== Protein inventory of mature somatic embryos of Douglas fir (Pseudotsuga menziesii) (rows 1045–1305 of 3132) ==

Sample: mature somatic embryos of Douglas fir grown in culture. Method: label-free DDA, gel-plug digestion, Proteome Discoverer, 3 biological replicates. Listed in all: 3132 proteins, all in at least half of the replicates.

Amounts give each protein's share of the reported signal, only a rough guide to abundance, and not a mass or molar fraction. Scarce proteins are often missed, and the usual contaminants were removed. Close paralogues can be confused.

rank	gene or accession	description	abundance (ppm)
1045	PSME_00047810-RA	40S ribosomal protein S25, putative	150
1046	PSME_00054207-RA	Late embryogenesis abundant protein-related / LEA protein-related, putative	150
1047	PSME_00045104-RA	synaptotagmin-2	150
1048	PSME_00015856-RA	probable histone H2A.2	150
1049	PSME_00020560-RA	flowering time control protein FCA isoform X4	150
1050	PSME_00016293-RA	deSI-like protein At4g17486	150
1051	PSME_00002064-RA	small nuclear ribonucleoprotein Sm D1-like	150
1052	PSME_00037307-RA	ornithine aminotransferase, mitochondrial-like	150
1053	PSME_00000629-RA	chorismate synthase, chloroplastic isoform X2	150
1054	PSME_00013809-RA	4-coumarate--CoA ligase-like 5	150
1055	PSME_00033236-RA	NADH dehydrogenase	150
1056	PSME_00005538-RA	histone H2AX-like	150
1057	PSME_00001539-RA	signal recognition particle 54 kDa protein 2-like	150
1058	PSME_00046118-RA	LOW QUALITY PROTEIN: poly(rC)-binding protein 4	150
1059	PSME_00000575-RA	anthranilate synthase alpha subunit 2, chloroplastic isoform X2	150
1060	PSME_00018062-RA	ripening regulated protein DDTFR8	150
1061	PSME_00030692-RA	basic leucine zipper and W2 domain-containing protein 2-like	150
1062	PSME_00049299-RA	probable peroxidase 61	150
1063	PSME_00013351-RA	chaperonin 60 subunit beta 2, chloroplastic isoform X2	150
1064	PSME_00040861-RA	superoxide dismutase	150
1065	PSME_00022541-RA	apoptotic chromatin condensation inducer in the nucleus isoform X1	150
1066	PSME_00021291-RA	phosphoenolpyruvate carboxylase 4-like	150
1067	PSME_00005067-RA	target of Myb protein 1	150
1068	PSME_00005953-RA	serine hydroxymethyltransferase, mitochondrial	150
1069	PSME_00015665-RA	IAA-amino acid hydrolase ILR1-like 5 isoform X1	150
1070	PSME_00046711-RA	glyoxylate/succinic semialdehyde reductase 1	150
1071	PSME_00008439-RA	protein SLOW GREEN 1, chloroplastic	150
1072	PSME_00042482-RA	erlin-2-B	150
1073	PSME_00020578-RA	cell division control protein 48 homolog E-like	150
1074	PSME_00037112-RA	fructose-bisphosphate aldolase class-II protein	150
1075	PSME_00001605-RA	40S ribosomal protein S8-like	150
1076	PSME_00025971-RA	methionine aminopeptidase 1A	150
1077	PSME_00007411-RA	14 kDa zinc-binding protein	150
1078	PSME_00032826-RA	nitrilase/nitrile hydratase NIT4A-like protein	150
1079	PSME_00021737-RA	Mercaptopyruvate sulfurtransferase 1 isoform 3	150
1080	PSME_00029871-RA	28 kDa ribonucleoprotein, chloroplastic-like	150
1081	PSME_00010872-RA	protease Do-like 9	150
1082	PSME_00006299-RA	methylthioribose kinase	150
1083	PSME_00048684-RA	Phosphatase yidA, putative	150
1084	PSME_00025090-RA	probable L-ascorbate peroxidase 4-like	150
1085	PSME_00019437-RA	pyruvate kinase, cytosolic isozyme-like	150
1086	PSME_00001438-RA	proteasome subunit beta type-2-B	140
1087	PSME_00011997-RA	plastidial pyruvate kinase 2	140
1088	PSME_00003390-RA	catalase isozyme 1-like	140
1089	PSME_00041811-RA	serine/threonine-protein phosphatase BSL3	140
1090	PSME_00000549-RA	proline iminopeptidase	140
1091	PSME_00029161-RA	DNA repair protein recA homolog 3, mitochondrial isoform X1	140
1092	PSME_00000198-RA	sorting nexin 1 isoform X1	140
1093	PSME_00007384-RA	dihydroflavonol-4-reductase-like	140
1094	PSME_00046482-RA	phosphoenolpyruvate carboxylase 4 isoform X2	140
1095	PSME_00028857-RA	Soluble inorganic pyrophosphatase	140
1096	PSME_00008449-RA	ubiquitin-conjugating enzyme E2 variant 1D-like	140
1097	PSME_00045070-RA	GDSL esterase/lipase At4g01130	140
1098	PSME_00000075-RA	alpha-mannosidase-like	140
1099	PSME_00038632-RA	ribosomal L1 domain-containing protein 1 isoform X1	140
1100	PSME_00012287-RA	HMG1/2-like protein	140
1101	PSME_00024378-RA	proteasome subunit alpha type-6	140
1102	PSME_00032374-RA	UDP-D-apiose/UDP-D-xylose synthase 2	140
1103	PSME_00006102-RA	alpha-galactosidase isoform X3	140
1104	PSME_00012237-RA	NADPH--cytochrome P450 reductase-like	140
1105	PSME_00013743-RA	developmentally-regulated G-protein 3	140
1106	PSME_00013075-RA	thioredoxin reductase NTRB-like	140
1107	PSME_00040846-RA	2-oxoacid-dependent dioxygenase	140
1108	PSME_00010469-RA	nuclear transport factor 2	140
1109	PSME_00027052-RA	stromal cell-derived factor 2-like protein	140
1110	PSME_00034714-RA	DEAD-box ATP-dependent RNA helicase 2	140
1111	PSME_00048855-RA	methyl-CpG-binding domain-containing protein 11-like	140
1112	PSME_00002272-RA	hexokinase-1-like isoform X2	140
1113	PSME_00003708-RA	far upstream element-binding protein 1-like	140
1114	PSME_00032790-RA	formate--tetrahydrofolate ligase-like	140
1115	PSME_00000974-RA	signal recognition particle receptor subunit beta-like	140
1116	PSME_00006079-RA	CBS domain-containing protein CBSX3, mitochondrial-like	140
1117	PSME_00004503-RA	probable bifunctional methylthioribulose-1-phosphate dehydratase/enolase-phosphatase E1 1	140
1118	PSME_00005540-RA	probably inactive leucine-rich repeat receptor-like protein kinase IMK2	140
1119	PSME_00006600-RA	protein transport protein SEC16B homolog	140
1120	PSME_00008130-RA	formation of crista junctions protein 1-like isoform X2	140
1121	PSME_00044558-RA	chromo domain-containing protein LHP1	140
1122	PSME_00011674-RA	haloacid dehalogenase-like hydrolase	140
1123	PSME_00017169-RA	NADH dehydrogenase	140
1124	PSME_00056562-RA	UDP-glycosyltransferase 73D1-like	140
1125	PSME_00011424-RA	60S acidic ribosomal protein P1-like isoform X1	140
1126	PSME_00016794-RA	T-complex protein 1 subunit alpha	140
1127	PSME_00047624-RA	dihydrolipoyllysine-residue acetyltransferase component 1 of pyruvate dehydrogenase complex, mitochondrial isoform X1	140
1128	PSME_00002998-RA	protein DA1-related 1	140
1129	PSME_00006238-RA	glucose-1-phosphate adenylyltransferase large subunit 1	140
1130	PSME_00054408-RA	DNA-directed RNA polymerases IV and V subunit 2-like	140
1131	PSME_00002123-RA	DNA damage-binding protein 1	130
1132	PSME_00018681-RA	NADH dehydrogenase	130
1133	PSME_00046404-RA	probable apyrase 2 isoform X2	130
1134	PSME_00019784-RA	protein TOC75-3, chloroplastic-like	130
1135	PSME_00043197-RA	ras-related protein RABA5c-like	130
1136	PSME_00031168-RA	T-complex protein 1 subunit epsilon-like	130
1137	PSME_00049880-RA	nuclear pore complex protein NUP93A	130
1138	PSME_00019974-RA	UBP1-associated protein 2C	130
1139	PSME_00016811-RA	pyruvate dehydrogenase E1 component subunit alpha, mitochondrial-like	130
1140	PSME_00017172-RA	probable aldo-keto reductase 1 isoform X3	130
1141	PSME_00019467-RA	splicing factor U2af large subunit B-like isoform X2	130
1142	PSME_00006796-RA	U2 small nuclear ribonucleoprotein B''	130
1143	PSME_00006963-RA	DNA (cytosine-5)-methyltransferase 1-like isoform X2	130
1144	PSME_00028715-RA	prohibitin-1, mitochondrial	130
1145	AMYS_HUMAN		130
1146	PSME_00055567-RA	ruvB-like 2	130
1147	PSME_00047882-RA	14-3-3-like protein	130
1148	PSME_00006683-RA	caffeic acid 3-O-methyltransferase	130
1149	PSME_00015525-RA	probable tRNA (guanine(26)-N(2))-dimethyltransferase 2	130
1150	PSME_00013948-RA	fatty acyl-CoA reductase 2-like isoform X2	130
1151	PSME_00016514-RA	DNA replication licensing factor MCM5	130
1152	PSME_00001416-RA	sulfite oxidase-like isoform X2	130
1153	PSME_00034360-RA	histone H2A	130
1154	PSME_00002720-RA	40S ribosomal protein S14	130
1155	PSME_00014883-RA	YTH domain-containing family protein 2	130
1156	PSME_00000622-RA	Mitochondrial glycoprotein family protein, putative isoform 1	130
1157	PSME_00023289-RA	dynamin-related protein 1E	130
1158	PSME_00049802-RA	UDP-glycosyltransferase 92A1	130
1159	PSME_00024968-RA	Hematological and neurological expressed 1-like protein	130
1160	PSME_00014571-RA	serine/threonine-protein phosphatase 5	130
1161	PSME_00030271-RA	beta-D-xylosidase 4	130
1162	PSME_00009588-RA	acyl-CoA-binding domain-containing protein 4-like isoform X2	130
1163	PSME_00015081-RA	actin-7-like	130
1164	PSME_00018420-RA	pentatricopeptide repeat-containing protein At1g26460, mitochondrial	130
1165	PSME_00006462-RA	nucleolar and coiled-body phosphoprotein 1-like	130
1166	PSME_00010984-RA	enhancer of mRNA-decapping protein 4	130
1167	PSME_00041977-RA	homocysteine S-methyltransferase 2	130
1168	PSME_00043523-RA	DCD domain protein, putative isoform 2	130
1169	PSME_00002622-RA	dnaJ homolog subfamily B member 4-like	130
1170	PSME_00035254-RA	probable non-specific lipid-transfer protein 3	130
1171	PSME_00030153-RA	lysosomal beta glucosidase-like	130
1172	PSME_00026778-RA	multiple organellar RNA editing factor 2, chloroplastic-like	120
1173	PSME_00047097-RA	Acyl-activating enzyme 7	120
1174	PSME_00017671-RA	tubulin beta-8 chain	120
1175	PSME_00017606-RA	probable protein phosphatase 2C 59	120
1176	PSME_00040480-RA	elongation factor 1-alpha-like	120
1177	PSME_00004113-RA	4-hydroxy-tetrahydrodipicolinate reductase 2, chloroplastic	120
1178	PSME_00001455-RA	Glucose-6-phosphate isomerase isoform 1	120
1179	PSME_00006859-RA	ubiquitin carboxyl-terminal hydrolase 13 isoform X1	120
1180	PSME_00002423-RA	ribosome-recycling factor, chloroplastic isoform X1	120
1181	PSME_00006706-RA	acyl-coenzyme A oxidase 4, peroxisomal	120
1182	PSME_00040980-RA	5-oxoprolinase	120
1183	PSME_00055516-RA	Flavonoid 3'-hydroxylase isoform 2	120
1184	PSME_00028197-RA	glycine--tRNA ligase 1, mitochondrial-like	120
1185	PSME_00019729-RA	cytosolic aldehyde dehydrogenase	120
1186	PSME_00015601-RA	hexokinase-2-like	120
1187	PSME_00000169-RA	villin-3	120
1188	PSME_00031103-RA	MA3 domain-containing protein isoform 1	120
1189	PSME_00031310-RA	Putative pterin-4-alpha-carbinolamine dehydratase	120
1190	PSME_00020361-RA	Neutral/alkaline non-lysosomal ceramidase isoform 2	120
1191	PSME_00010763-RA	programmed cell death protein 4-like	120
1192	PSME_00031061-RA	outer envelope pore protein 37, chloroplastic	120
1193	PSME_00014106-RA	chaperone protein ClpB3, chloroplastic isoform X2	120
1194	PSME_00023931-RA		120
1195	PSME_00045546-RA	fad oxidoreductase, putative	120
1196	PSME_00013697-RA	oxysterol-binding protein-related protein 3A	120
1197	PSME_00010499-RA	nodal modulator 3	120
1198	PSME_00007173-RA	serine/threonine-protein phosphatase PP2A catalytic subunit	120
1199	PSME_00017523-RA	xyloglucan endotransglucosylase/hydrolase protein 9-like	120
1200	PSME_00022884-RA	Binding isoform 1	120
1201	PSME_00021851-RA	loricrin	120
1202	PSME_00015272-RA	DNA-binding family protein	120
1203	PSME_00036307-RA	basic 7S globulin-like	120
1204	PSME_00046838-RA	cell division control protein 48 homolog D	120
1205	PSME_00035705-RA	arginine biosynthesis bifunctional protein ArgJ, chloroplastic	120
1206	PSME_00013828-RA	beta-adaptin-like protein C	120
1207	PSME_00028718-RA	S-adenosylmethionine synthase 2	120
1208	PSME_00006062-RA	116 kDa U5 small nuclear ribonucleoprotein component	120
1209	PSME_00004931-RA	SGS domain-containing protein isoform 1	120
1210	PSME_00006766-RA	acyl-coenzyme A thioesterase 9, mitochondrial	120
1211	PSME_00048528-RA	probable inactive purple acid phosphatase 29-like isoform X1	120
1212	PSME_00004131-RA	pentatricopeptide repeat-containing protein At1g02060, chloroplastic	120
1213	PSME_00026274-RA	formate dehydrogenase, mitochondrial	120
1214	PSME_00006860-RA	ubiquitin carboxyl-terminal hydrolase 13 isoform X1	120
1215	PSME_00015703-RA	serine/arginine-rich splicing factor SR45a	120
1216	PSME_00042146-RA	nascent polypeptide-associated complex subunit alpha-like protein 1	120
1217	PSME_00022751-RA	60S acidic ribosomal protein P2-like	120
1218	PSME_00021145-RA	phosphoribosylformylglycinamidine cyclo-ligase, chloroplastic/mitochondrial	120
1219	PSME_00048518-RA	protein disulfide isomerase-like 1-6 isoform X7	120
1220	PSME_00000805-RA	acid phosphatase 1-like	120
1221	PSME_00029121-RA	outer envelope protein 61	120
1222	PSME_00026942-RA	pyruvate kinase isozyme A, chloroplastic	120
1223	PSME_00036544-RA	Lipid transfer protein	120
1224	PSME_00013311-RA	RAB GTPase homolog B1C	120
1225	PSME_00046546-RA	geranylgeranyl diphosphate reductase, chloroplastic	120
1226	PSME_00016954-RA	LOW QUALITY PROTEIN: probable calcium-binding protein CML49	120
1227	PSME_00017190-RA	probable alpha-galactosidase	120
1228	PSME_00030563-RA	organellar oligopeptidase A	120
1229	PSME_00020935-RA	hydroxyacylglutathione hydrolase cytoplasmic	120
1230	PSME_00031612-RA	uninformative	120
1231	PSME_00020211-RA	putative glucose-6-phosphate 1-epimerase	120
1232	PSME_00041914-RA	glycine--tRNA ligase 1, mitochondrial-like	120
1233	PSME_00023672-RA	eukaryotic translation initiation factor 3 subunit B-like	120
1234	PSME_00017836-RA	Expansin A1, ALPHA 1.2,EXPA1	120
1235	PSME_00032976-RA	putative quinone-oxidoreductase homolog, chloroplastic	120
1236	PSME_00036389-RA	RNA-binding protein FUS	120
1237	PSME_00034990-RA	zinc finger CCCH domain-containing protein 14-like	120
1238	PSME_00009697-RA	RNA-binding protein 8A	120
1239	PSME_00004180-RA	probable 26S proteasome non-ATPase regulatory subunit 3	120
1240	PSME_00033495-RA	peptidyl-prolyl cis-trans isomerase FKBP15-1-like	120
1241	PSME_00009560-RA	probable fructokinase-6, chloroplastic	120
1242	PSME_00002229-RA	60S ribosomal protein L13a-4	120
1243	PSME_00006764-RA	short-chain dehydrogenase reductase 2a-like	120
1244	PSME_00004838-RA	vacuolar ATP synthase subunit C, putative	120
1245	PSME_00052586-RA	probable aldo-keto reductase 1	120
1246	PSME_00056511-RA	aspartic proteinase nepenthesin-1-like	110
1247	PSME_00053853-RA	ABA-inducible protein PHV A1-like	110
1248	PSME_00035104-RA	ferritin-3, chloroplastic	110
1249	PSME_00048358-RA	N-carbamoylputrescine amidase	110
1250	PSME_00032525-RA	probable histone-arginine methyltransferase 1.3	110
1251	PSME_00008228-RA	glycerophosphodiester phosphodiesterase GDPDL6	110
1252	PSME_00037695-RA	putative lysozyme-like protein	110
1253	PSME_00006679-RA	alcohol dehydrogenase class-3-like	110
1254	PSME_00028017-RA	2-alkenal reductase (NADP(+)-dependent)-like	110
1255	PSME_00007812-RA	eukaryotic translation initiation factor 3 subunit C	110
1256	PSME_00007270-RA	protein argonaute 4B	110
1257	PSME_00020210-RA	putative glucose-6-phosphate 1-epimerase	110
1258	PSME_00024203-RA	ubiquitin-like modifier-activating enzyme atg7	110
1259	PSME_00012153-RA	peroxisomal acyl-coenzyme A oxidase 1	110
1260	PSME_00017907-RA	lysM domain-containing GPI-anchored protein 1 isoform X1	110
1261	PSME_00002343-RA	glycogen phosphorylase 1-like	110
1262	PSME_00024073-RA		110
1263	PSME_00041582-RA	protein FAM188A	110
1264	PSME_00034246-RA	phosphoglucan phosphatase LSF1, chloroplastic	110
1265	PSME_00048866-RA	aminoacylase-1 isoform X2	110
1266	PSME_00045635-RA	40S ribosomal protein S18	110
1267	PSME_00018457-RA	T-complex protein 1 subunit beta-like	110
1268	PSME_00022329-RA	omega-hydroxypalmitate O-feruloyl transferase	110
1269	PSME_00030912-RA	eukaryotic translation initiation factor 3 subunit F	110
1270	PSME_00007302-RA	In2-1 protein	110
1271	PSME_00045450-RA	Ferredoxin-related	110
1272	PSME_00005505-RA	nitrile-specifier protein 5	110
1273	PSME_00005312-RA	proteinaceous RNase P 1, chloroplastic/mitochondrial-like	110
1274	PSME_00044710-RA	protein TRI1-like	110
1275	PSME_00000738-RA	leucine--tRNA ligase, cytoplasmic	110
1276	PSME_00016820-RA	AMP-activated kinase, gamma regulatory subunit, putative	110
1277	PSME_00000267-RA	xylose isomerase	110
1278	PSME_00009614-RA	lysosomal beta glucosidase-like	110
1279	PSME_00026944-RA	zinc finger CCCH domain-containing protein 24	110
1280	PSME_00025844-RA	DNA repair protein reca, putative	110
1281	PSME_00023993-RA	Ras-related protein RABE1c	110
1282	PSME_00016527-RA	villin-3	110
1283	PSME_00020973-RA	random slug protein 5-like	110
1284	PSME_00015693-RA	NADH dehydrogenase	110
1285	PSME_00011995-RA	NAD-dependent malic enzyme 59 kDa isoform, mitochondrial	110
1286	PSME_00001725-RA	cystathionine beta-lyase, putative	110
1287	PSME_00040976-RA	Reticulata-related 1 isoform 1	110
1288	PSME_00047800-RA	Nucleolar RNA-binding Nop10p family protein	110
1289	PSME_00026039-RA	ATP-citrate synthase alpha chain protein 2	110
1290	PSME_00027717-RA	eukaryotic translation initiation factor 3 subunit H	110
1291	PSME_00017189-RA	alpha-galactosidase/alpha-n-acetylgalactosaminidase, putative	110
1292	PSME_00033802-RA	clavaminate synthase-like protein At3g21360	110
1293	PSME_00000424-RA	WD repeat-containing protein 43-like	110
1294	PSME_00007088-RA	probable phosphomevalonate kinase	110
1295	PSME_00030837-RA	vacuolar-processing enzyme	110
1296	PSME_00027127-RA	RNA-binding protein 47-like	110
1297	PSME_00034975-RA	enhanced disease susceptibility protein	110
1298	PSME_00028941-RA	low-temperature-induced cysteine proteinase	110
1299	PSME_00049494-RA	eukaryotic initiation factor 4A-11	110
1300	PSME_00009293-RA	histone H1 linker	110
1301	PSME_00045612-RA	ABC transporter F family member 4-like	110
1302	PSME_00002982-RA	Uncharacterized protein L484_022390	110
1303	PSME_00031808-RA	Uncharacterized protein isoform 1	110
1304	PSME_00029563-RA	ATP synthase CF1 alpha chain (chloroplast)	110
1305	PSME_00010714-RA	glycoside hydrolase family 18 protein	110